== Solute carrier family 28 member 3 (Slc28a3), Mus musculus [Q9ERH8] ==

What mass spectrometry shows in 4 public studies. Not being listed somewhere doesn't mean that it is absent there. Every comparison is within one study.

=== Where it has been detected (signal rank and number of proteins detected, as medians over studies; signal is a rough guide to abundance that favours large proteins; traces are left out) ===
sperm: #2900 of 4200 (1 study)
brain endothelial cells: #5000 of 7200 (1 study)

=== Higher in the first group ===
EpCAM+ colonic epithelial cells sorted from distal colon of C57BL/6 mice | wild-type C. rodentium-attached cells (6 dpi) vs uninfected | 2.8× (n=3)
EpCAM+ colonic epithelial cells sorted from distal colon of C57BL/6 mice | CRM12 C. rodentium-attached cells (6 dpi) vs uninfected | 2.6× (n=3)

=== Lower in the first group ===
single pre-implantation mouse embryos | FOXO inhibitor vs none, both under mTOR inhibitor for 5 days | 2.1× (n=4)
single pre-implantation mouse embryos | FOXO inhibitor vs none, both with L-carnitine under mTOR inhibitor for 5 days | 2.5× (n=5)